== Endoplasmic reticulum chaperone BIP (hspa5), Danio rerio ==

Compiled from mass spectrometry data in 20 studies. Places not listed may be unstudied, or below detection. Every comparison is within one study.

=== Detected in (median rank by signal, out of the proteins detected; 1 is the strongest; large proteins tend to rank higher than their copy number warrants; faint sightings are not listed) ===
PAC2 cells: no. 24 of 6400 (1 study)
sperm: no. 23 of 4700 (1 study)
liver: no. 33 of 3000 (2 studies, 26 to 40)
testis: no. 21 of 1100 (1 study)
larva: no. 86 of 3700 (2 studies, 79 to 94)
gut: no. 39 of 480 (1 study)
embryo: no. 68 of 1000 (2 studies, 42 to 95)
endothelial cells: no. 96 of 2000 (1 study)
atrium: no. 190 of 5300 (1 study)
ventricle: no. 250 of 5000 (1 study)
larval trunk: no. 310 of 5700 (1 study)
eye: no. 260 of 2700 (1 study)
gastrointestinal tract: no. 220 of 1700 (1 study)
heart atrium: no. 180 of 830 (1 study)
heart: no. 380 of 1200 (1 study)
heart ventricle: no. 280 of 440 (1 study)
medulla oblongata: no. 400 of 580 (1 study)
telencephalon: no. 440 of 700 (1 study)

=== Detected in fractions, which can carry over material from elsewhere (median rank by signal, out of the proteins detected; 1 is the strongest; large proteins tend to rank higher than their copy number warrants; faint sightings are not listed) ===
retina photoreceptors, outer segments: no. 120 of 1000 (1 study)
skeletal muscle, mitochondria: no. 170 of 1100 (1 study)
lens, nucleus: no. 210 of 1500 (1 study)
lens, cortex: no. 240 of 1600 (1 study)